Title: ube2v2, Ubiquitin-conjugating enzyme E2 variant 2 in Danio rerio

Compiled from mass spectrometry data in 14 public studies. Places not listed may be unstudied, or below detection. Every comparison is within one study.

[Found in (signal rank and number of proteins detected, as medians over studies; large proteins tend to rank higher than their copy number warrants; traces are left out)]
* sperm: #300 of 4700 (1 study)
* liver: #610 of 5200 (1 study)
* endothelial cells: #380 of 2000 (1 study)
* embryo: #870 of 5700 (2 studies, 620 to 1100)
* testis: #390 of 1100 (1 study)
* retina: #550 of 1300 (1 study)
* larval trunk: #1200 of 5700 (1 study)
* eye: #1100 of 2700 (1 study)
* PAC2 cells: #1800 of 6400 (1 study)
* larva: #1300 of 3500 (2 studies, 670 to 2000)
* atrium: #1800 of 5300 (1 study)
* ventricle: #1900 of 5000 (1 study)

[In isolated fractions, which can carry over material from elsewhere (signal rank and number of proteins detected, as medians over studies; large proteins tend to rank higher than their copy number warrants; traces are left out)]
* lens, cortex: #330 of 1600 (1 study)
* lens, nucleus: #390 of 1500 (1 study)